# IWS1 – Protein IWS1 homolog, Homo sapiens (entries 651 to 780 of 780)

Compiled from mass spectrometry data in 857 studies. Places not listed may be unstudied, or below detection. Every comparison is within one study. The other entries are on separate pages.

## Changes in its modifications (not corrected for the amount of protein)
S196 and/or S198 phosphorylation (Q96ST2): activation for 6 h vs unstimulated [human Jurkat T cells]: 2-fold lower (n=3)
S196 and/or S198 phosphorylation (Q96ST2): cisplatin for 24 h vs untreated, V5-CT45 cells [human OVCAR5 ovarian cancer cells]: 5.8-fold higher (n=4)
S196 and/or S198 phosphorylation (Q96ST2): DYRK1B-SFB overexpression (doxycycline, 36 h) vs DYRK1B control line [human RPE1 epithelial cells]: 1.5-fold lower (n=2)
S196 and/or S198 phosphorylation (Q96ST2): differentiated adipocytes (solvent) vs preadipocytes [differentiated human SGBS adipocytes at day 12 vs human SGBS preadipocytes]: 5.7-fold lower (n=4)
S198 phosphorylation (Q96ST2): pancreatic tumor vs non-tumor tissue [human pancreatic tissue]: 5.1-fold higher (n=15)
S198 phosphorylation (Q96ST2): LB-100 (4 µM, 12 h) vs untreated [human SW-480 colorectal adenocarcinoma cells]: 1.5-fold lower (n=4)
S209 and/or S211 phosphorylation (Q96ST2): cisplatin for 24 h vs untreated, V5-CT45 cells [human OVCAR5 ovarian cancer cells]: 1.9-fold higher (n=4)
S235 phosphorylation (Q96ST2): cisplatin for 24 h vs untreated, V5 control cells [human OVCAR5 ovarian cancer cells]: 2.9-fold higher (n=4)
S235 phosphorylation (Q96ST2): DYRK1B-SFB overexpression (doxycycline, 36 h) vs DYRK1B control line [human RPE1 epithelial cells]: 1.3-fold lower (n=2)
S235 and/or S237 phosphorylation (Q96ST2): USP7 inhibitor (4 h) vs untreated [human retinal pigment epithelial cells]: 1.3-fold lower (n=2)
S235 and/or S237 phosphorylation (Q96ST2): okadaic acid vs untreated [human retinal pigment epithelial cells]: 1.7-fold lower (n=3)
S235 and/or S237 phosphorylation (Q96ST2): 2 µM rosiglitazone vs solvent control [differentiated human SGBS adipocytes at day 12]: 2.3-fold higher (n=4)
S235 and/or S237 phosphorylation (Q96ST2): differentiated adipocytes (solvent) vs preadipocytes [differentiated human SGBS adipocytes at day 12 vs human SGBS preadipocytes]: 3.9-fold lower (n=4)
S237 phosphorylation (Q96ST2): cisplatin for 24 h vs untreated, V5 control cells [human OVCAR5 ovarian cancer cells]: 3.1-fold higher (n=4)
S248 phosphorylation (Q96ST2): cisplatin for 24 h vs untreated, V5 control cells [human OVCAR5 ovarian cancer cells]: 2.3-fold higher (n=4)
S248 phosphorylation (Q96ST2): cisplatin for 24 h vs untreated, V5-CT45 cells [human OVCAR5 ovarian cancer cells]: 2.2-fold higher (n=4)
S248 phosphorylation (Q96ST2): DYRK1B-SFB overexpression (doxycycline, 36 h) vs DYRK1B control line [human RPE1 epithelial cells]: 1.4-fold lower (n=2)
S250 phosphorylation (Q96ST2): activation for 6 h vs unstimulated [human Jurkat T cells]: 2-fold lower (n=3)
S250 phosphorylation (Q96ST2): cisplatin for 24 h vs untreated, V5 control cells [human OVCAR5 ovarian cancer cells]: 2.1-fold higher (n=4)
S250 phosphorylation (Q96ST2): cisplatin for 24 h vs untreated, V5-CT45 cells [human OVCAR5 ovarian cancer cells]: 2.1-fold higher (n=4)
S252 phosphorylation (Q96ST2): USP7 inhibitor (4 h) vs untreated [human retinal pigment epithelial cells]: 1.3-fold lower (n=2)
S252 phosphorylation (Q96ST2): okadaic acid vs untreated [human retinal pigment epithelial cells]: 1.4-fold lower (n=3)
S261 phosphorylation (Q96ST2): 10% serum (10 min) vs untreated [human MIA PaCa-2 cells]: 4-fold lower (n=4)
S263 phosphorylation (Q96ST2): RICTOR shRNA vs scrambled shRNA, both after ionizing irradiation [human ACHN kidney cancer cells with RICTOR shRNA vs human ACHN kidney cancer cells with scrambled shRNA]: 11-fold higher (n=4)
S287 phosphorylation (Q96ST2): cisplatin for 24 h vs untreated, V5 control cells [human OVCAR5 ovarian cancer cells]: 2.6-fold higher (n=4)
S287 phosphorylation (Q96ST2): cisplatin for 24 h vs untreated, V5-CT45 cells [human OVCAR5 ovarian cancer cells]: 3.7-fold higher (n=4)
S287 and/or S289 phosphorylation (Q96ST2): activation for 6 h vs unstimulated [human Jurkat T cells]: 2.2-fold lower (n=3)
S287 and/or S289 phosphorylation (Q96ST2): 2 µM rosiglitazone vs solvent control [differentiated human SGBS adipocytes at day 12]: 6.6-fold higher (n=4)
S287 and/or S289 phosphorylation (Q96ST2): differentiated adipocytes (solvent) vs preadipocytes [differentiated human SGBS adipocytes at day 12 vs human SGBS preadipocytes]: 16-fold lower (n=4)
S289 phosphorylation (Q96ST2): cisplatin for 24 h vs untreated, V5 control cells [human OVCAR5 ovarian cancer cells]: 2.4-fold higher (n=4)
S289 phosphorylation (Q96ST2): cisplatin for 24 h vs untreated, V5-CT45 cells [human OVCAR5 ovarian cancer cells]: 3.4-fold higher (n=4)
S289 phosphorylation (Q96ST2): SCF (8 min) vs untreated [human skin-derived mast cells cultured from skin]: 1.6-fold higher (n=3)
S289 phosphorylation (Q96ST2): SCF (8 min) vs untreated [human skin-derived mast cells cultured from foreskin tissue]: 1.6-fold higher (n=3)
S300 phosphorylation (Q96ST2): cisplatin for 24 h vs untreated, V5 control cells [human OVCAR5 ovarian cancer cells]: 2-fold higher (n=4)
S302 phosphorylation (Q96ST2): 4 days vs 0 min of differentiation [human pluripotent stem cells differentiating into cerebral organoids]: 1.8-fold higher (n=4)
S313 phosphorylation (Q96ST2): cisplatin for 24 h vs untreated, V5-CT45 cells [human OVCAR5 ovarian cancer cells]: 1.9-fold higher (n=4)
S313 phosphorylation (Q96ST2): USP7 inhibitor (4 h) vs untreated [human retinal pigment epithelial cells]: 1.3-fold lower (n=2)
S313 phosphorylation (Q96ST2): okadaic acid vs untreated [human retinal pigment epithelial cells]: 1.5-fold lower (n=3)
S313 and/or S315 and/or T317 phosphorylation (Q96ST2): roscovitine (10 µM, 48 h) vs DMSO [human U2OS cells]: 1.4-fold lower (n=3)
S315 phosphorylation (Q96ST2): cisplatin for 24 h vs untreated, V5-CT45 cells [human OVCAR5 ovarian cancer cells]: 1.9-fold higher (n=4)
S315 phosphorylation (Q96ST2): 4 days vs 0 min of differentiation [human pluripotent stem cells differentiating into cerebral organoids]: 1.5-fold higher (n=4)
S315 phosphorylation (Q96ST2): MRTX1257 (72 h) vs DMSO [human SW837 colorectal cancer cells]: 2.7-fold higher (n=4)
S321 phosphorylation (Q96ST2): okadaic acid vs untreated [human retinal pigment epithelial cells]: 1.5-fold lower (n=3)
S329 and/or S333 phosphorylation (Q96ST2): differentiated adipocytes (solvent) vs preadipocytes [differentiated human SGBS adipocytes at day 12 vs human SGBS preadipocytes]: 1.7-fold lower (n=4)
S333 phosphorylation (Q96ST2): 4 days vs 0 min of differentiation [human pluripotent stem cells differentiating into cerebral organoids]: 2-fold higher (n=4)
S333 phosphorylation (Q96ST2): 8 days vs 0 min of differentiation [human pluripotent stem cells differentiating into cerebral organoids]: 1.8-fold higher (n=4)
S348 and/or S351 phosphorylation (Q96ST2): monkeypox virus infection (12 h) vs mock [human foreskin fibroblast HFF-1 cells]: quantified only in mock 12 h (n=5)
S348 and/or S351 phosphorylation (Q96ST2): vvDD-IL2 vaccinia virus infection vs mock [human PANC-1 pancreatic carcinoma cells]: 1.4-fold lower (n=4)
S351 phosphorylation (Q96ST2): 10 µM ALGERNON (72 h) vs untreated [human U251 glioblastoma cells]: 1.7-fold higher (n=4)
S365 phosphorylation (Q96ST2): SARS-CoV-2 infection (24 h) vs mock [human A549-ACE2 cells]: 2.3-fold higher (n=3)
S365 phosphorylation (Q96ST2): MRTX1257 (72 h) vs DMSO [human SW837 colorectal cancer cells]: 4.7-fold higher (n=4)
S377 phosphorylation (Q96ST2): SARS-CoV-2 infection (24 h) vs mock [human A549-ACE2 cells]: 2.7-fold higher (n=3)
S377 phosphorylation (Q96ST2): FGF7 (8 min) vs untreated [human BT20 breast cancer cells]: 5.1-fold lower (n=2)
S377 phosphorylation (Q96ST2): activation for 15 min vs unstimulated [human Jurkat T cells]: 2.2-fold higher (n=3)
S377 phosphorylation (Q96ST2): activation for 6 h vs unstimulated [human Jurkat T cells]: 3.3-fold higher (n=3)
S377 phosphorylation (Q96ST2): okadaic acid vs untreated [human retinal pigment epithelial cells]: 1.4-fold lower (n=3)
S377 phosphorylation (Q96ST2): 2 µM rosiglitazone vs solvent control [differentiated human SGBS adipocytes at day 12]: 3-fold lower (n=4)
S398 phosphorylation (Q96ST2): activation for 6 h vs unstimulated [human Jurkat T cells]: 2-fold lower (n=3)
S398 phosphorylation (Q96ST2): cisplatin for 24 h vs untreated, V5-CT45 cells [human OVCAR5 ovarian cancer cells]: 1.9-fold higher (n=4)
S398 phosphorylation (Q96ST2): okadaic acid vs untreated [human retinal pigment epithelial cells]: 1.5-fold lower (n=3)
S398 phosphorylation (Q96ST2): 8 days vs 0 min of differentiation [human pluripotent stem cells differentiating into cerebral organoids]: 1.3-fold lower (n=4)
S398 phosphorylation (Q96ST2): LB-100 (4 µM, 12 h) vs untreated [human SW-480 colorectal adenocarcinoma cells]: 1.9-fold lower (n=4)
S398 phosphorylation (Q96ST2): MRTX1257 (72 h) vs DMSO [human SW837 colorectal cancer cells]: 1.6-fold higher (n=4)
S398 and/or S400 phosphorylation (Q96ST2): cardiac progenitor cell EVs (30 min) vs PBS [human HMEC-1 microvascular endothelial cells]: 1.6-fold lower (n=3)
S398 and/or S400 phosphorylation (Q96ST2): differentiated adipocytes (solvent) vs preadipocytes [differentiated human SGBS adipocytes at day 12 vs human SGBS preadipocytes]: 11-fold lower (n=4)
S400 phosphorylation (Q96ST2): activation for 6 h vs unstimulated [human Jurkat T cells]: 1.9-fold lower (n=3)
S400 phosphorylation (Q96ST2): MRTX1257 (24 h) vs DMSO [human MIA PaCa-2 pancreatic cancer cells]: 1.9-fold higher (n=4)
S400 phosphorylation (Q96ST2): cisplatin for 24 h vs untreated, V5-CT45 cells [human OVCAR5 ovarian cancer cells]: 1.8-fold higher (n=4)
S400 phosphorylation (Q96ST2): okadaic acid vs untreated [human retinal pigment epithelial cells]: 1.4-fold lower (n=3)
S400 phosphorylation (Q96ST2): LB-100 (4 µM, 12 h) vs untreated [human SW-480 colorectal adenocarcinoma cells]: 1.8-fold lower (n=4)
S400 phosphorylation (Q96ST2): MRTX1257 (24 h) vs DMSO [human SW837 colorectal cancer cells]: 1.8-fold higher (n=4)
S400 phosphorylation (Q96ST2): MRTX1257 (72 h) vs DMSO [human SW837 colorectal cancer cells]: 2.6-fold higher (n=4)
S415 phosphorylation (Q96ST2): monkeypox virus infection (24 h) vs mock [human foreskin fibroblast HFF-1 cells]: 1.6-fold lower (n=5)
S415 and/or S420 phosphorylation (Q96ST2): Salmonella infection for 2 h vs 30 min [human HCT116 cells]: 1.9-fold higher (n=3)
S415 and/or S420 phosphorylation (Q96ST2): USP7 inhibitor (2 h) vs untreated [human retinal pigment epithelial cells]: 1.7-fold lower (n=3)
S415 and/or S420 phosphorylation (Q96ST2): USP7 inhibitor (4 h) vs untreated [human retinal pigment epithelial cells]: 2.2-fold lower (n=2)
S415 and/or S420 and/or S422 phosphorylation (Q96ST2): longdaysin (10 µM, 48 h) vs DMSO [human U2OS cells]: 1.3-fold higher (n=3)
S420 phosphorylation (Q96ST2): monkeypox virus infection (24 h) vs mock [human foreskin fibroblast HFF-1 cells]: 1.7-fold lower (n=5)
S420 phosphorylation (Q96ST2): z-VAD-FMK added to carfilzomib vs carfilzomib alone [human MM.1S multiple myeloma cells]: 2.9-fold lower (n=3)
S438 phosphorylation (Q96ST2): MRTX1257 (24 h) vs DMSO [human MIA PaCa-2 pancreatic cancer cells]: 1.7-fold higher (n=4)
S438 phosphorylation (Q96ST2): cisplatin for 24 h vs untreated, V5 control cells [human OVCAR5 ovarian cancer cells]: 1.9-fold higher (n=4)
S438 phosphorylation (Q96ST2): cisplatin for 24 h vs untreated, V5-CT45 cells [human OVCAR5 ovarian cancer cells]: 2.2-fold higher (n=4)
S438 phosphorylation (Q96ST2): okadaic acid vs untreated [human retinal pigment epithelial cells]: 1.4-fold lower (n=3)
S438 and/or S440 phosphorylation (Q96ST2): overnight delay vs direct processing, both snap-frozen [mononuclear cells from acute myeloid leukemia patient blood, snap-frozen]: 3.4-fold lower (n=2)
S438 and/or S440 phosphorylation (Q96ST2): differentiated adipocytes (solvent) vs preadipocytes [differentiated human SGBS adipocytes at day 12 vs human SGBS preadipocytes]: 6.2-fold lower (n=4)
S440 phosphorylation (Q96ST2): cisplatin for 24 h vs untreated, V5 control cells [human OVCAR5 ovarian cancer cells]: 1.9-fold higher (n=4)
S440 phosphorylation (Q96ST2): cisplatin for 24 h vs untreated, V5-CT45 cells [human OVCAR5 ovarian cancer cells]: 2.2-fold higher (n=4)
S440 phosphorylation (Q96ST2): okadaic acid vs untreated [human retinal pigment epithelial cells]: 1.4-fold lower (n=3)
S440 phosphorylation (Q96ST2): MRTX1257 (24 h) vs DMSO [human SW837 colorectal cancer cells]: 1.7-fold higher (n=4)
S440 phosphorylation (Q96ST2): MRTX1257 (72 h) vs DMSO [human SW837 colorectal cancer cells]: 2.1-fold higher (n=4)
S511 and/or S513 phosphorylation (Q96ST2): okadaic acid vs untreated [human retinal pigment epithelial cells]: 1.4-fold lower (n=3)
S513 phosphorylation (Q96ST2): MRTX1257 (24 h) vs DMSO [human NCI-H358 lung cancer cells]: 1.4-fold lower (n=4)
S513 phosphorylation (Q96ST2): MRTX1257 (24 h) vs DMSO [human MIA PaCa-2 pancreatic cancer cells]: 1.6-fold higher (n=4)
S513 phosphorylation (Q96ST2): MRTX1257 (24 h) vs DMSO [human SW837 colorectal cancer cells]: 1.7-fold higher (n=4)
S513 phosphorylation (Q96ST2): MRTX1257 (72 h) vs DMSO [human SW837 colorectal cancer cells]: 2.5-fold higher (n=4)
S54 phosphorylation (Q96ST2): vvDD-IL2 vaccinia virus infection vs mock [human PANC-1 pancreatic carcinoma cells]: 1.4-fold lower (n=4)
S54 phosphorylation (Q96ST2): MRTX1257 (24 h) vs DMSO [human SW837 colorectal cancer cells]: 1.4-fold higher (n=4)
S54 phosphorylation (Q96ST2): MRTX1257 (72 h) vs DMSO [human SW837 colorectal cancer cells]: 2.5-fold higher (n=4)
S554 phosphorylation (Q96ST2): vvDD-IL2 vaccinia virus infection vs mock [human PANC-1 pancreatic carcinoma cells]: 1.5-fold higher (n=4)
S69 phosphorylation (Q96ST2): LB-100 (4 µM, 12 h) vs untreated [human SW-480 colorectal adenocarcinoma cells]: 1.6-fold lower (n=4)
S720 phosphorylation (Q96ST2): 30 min anti-IgM stimulation vs unstimulated, both with DMSO solvent [human BL-2 Burkitt lymphoma cells]: 1.6-fold higher (n=2)
S720 phosphorylation (Q96ST2): 10% serum (10 min) vs untreated [human cardiac myocytes (HCM) in culture]: 2.1-fold higher (n=4)
S720 phosphorylation (Q96ST2): 10% serum (10 min) vs untreated [human DLD-1 cells]: 8.8-fold higher (n=4)
S720 phosphorylation (Q96ST2): MRTX1257 (24 h) vs DMSO [human NCI-H358 lung cancer cells]: 2.5-fold lower (n=4)
S720 phosphorylation (Q96ST2): 10% serum (10 min) vs untreated [human HaCaT cells]: 63-fold higher (n=4)
S720 phosphorylation (Q96ST2): MRTX1257 (24 h) vs DMSO [human MIA PaCa-2 pancreatic cancer cells]: 2.9-fold higher (n=4)
S720 phosphorylation (Q96ST2): 10% serum (10 min) vs untreated [human ML-1 cells]: 6.1-fold higher (n=4)
S720 phosphorylation (Q96ST2): cisplatin for 24 h vs untreated, V5-CT45 cells [human OVCAR5 ovarian cancer cells]: 2.4-fold lower (n=4)
S720 phosphorylation (Q96ST2): kinase-dead DYRK1A(K188R)-SFB vs wild-type DYRK1A-SFB overexpression [human RPE-1 retinal pigment epithelial cells]: 1.5-fold higher (n=4)
S720 phosphorylation (Q96ST2): SCF (8 min) vs untreated [human skin-derived mast cells cultured from skin]: 2.9-fold higher (n=3)
S720 phosphorylation (Q96ST2): SCF (30 min) vs untreated [human skin-derived mast cells cultured from skin]: 3.3-fold higher (n=3)
S720 phosphorylation (Q96ST2): SCF (8 min) vs untreated [human skin-derived mast cells cultured from foreskin tissue]: 2.9-fold higher (n=3)
S720 phosphorylation (Q96ST2): SCF (30 min) vs untreated [human skin-derived mast cells cultured from foreskin tissue]: 3.3-fold higher (n=3)
S720 phosphorylation (Q96ST2): 8 days vs 0 min of differentiation [human pluripotent stem cells differentiating into cerebral organoids]: 1.4-fold higher (n=4)
S720 phosphorylation (Q96ST2): LB-100 (4 µM, 12 h) vs untreated [human SW-480 colorectal adenocarcinoma cells]: 1.8-fold higher (n=4)
S720 phosphorylation (Q96ST2): lipid-tethered Siglec-9 glycopolypeptide vs vehicle, both with LPS for 5 min [CMAS knockout THP-1 macrophages stimulated with LPS]: 1.7-fold higher (n=3)
S84 phosphorylation (Q96ST2): LB-100 (4 µM, 12 h) vs untreated [human SW-480 colorectal adenocarcinoma cells]: 1.8-fold lower (n=4)
S93 phosphorylation (Q96ST2): okadaic acid vs untreated [human retinal pigment epithelial cells]: 1.4-fold lower (n=3)
S93 and/or S95 phosphorylation (Q96ST2): activation for 15 min vs unstimulated [human Jurkat T cells]: 1.9-fold higher (n=3)
S93 and/or S95 phosphorylation (Q96ST2): activation for 6 h vs unstimulated [human Jurkat T cells]: 2.9-fold lower (n=3)
S93 and/or S95 phosphorylation (Q96ST2): activation for 18 h vs unstimulated [human Jurkat T cells]: 2.2-fold higher (n=3)
S95 phosphorylation (Q96ST2): okadaic acid vs untreated [human retinal pigment epithelial cells]: 1.4-fold lower (n=3)
S97 phosphorylation (Q96ST2): okadaic acid vs untreated [human retinal pigment epithelial cells]: 1.4-fold lower (n=3)
T317 phosphorylation (Q96ST2): USP7 inhibitor (4 h) vs untreated [human retinal pigment epithelial cells]: 1.4-fold lower (n=2)
T317 phosphorylation (Q96ST2): okadaic acid vs untreated [human retinal pigment epithelial cells]: 1.4-fold lower (n=3)
T67 phosphorylation (Q96ST2): LB-100 (4 µM, 12 h) vs untreated [human SW-480 colorectal adenocarcinoma cells]: 1.7-fold lower (n=4)
T721 phosphorylation (Q96ST2): kinase-dead DYRK1A(K188R)-SFB vs wild-type DYRK1A-SFB overexpression [human RPE-1 retinal pigment epithelial cells]: 1.5-fold higher (n=4)
T725 phosphorylation (Q96ST2): vvDD-IL2 vaccinia virus infection vs mock [human PANC-1 pancreatic carcinoma cells]: 1.3-fold lower (n=4)
T725 phosphorylation (Q96ST2): 4 days vs 0 min of differentiation [human pluripotent stem cells differentiating into cerebral organoids]: 1.5-fold lower (n=4)
T725 phosphorylation (Q96ST2): 8 days vs 0 min of differentiation [human pluripotent stem cells differentiating into cerebral organoids]: 1.4-fold lower (n=4)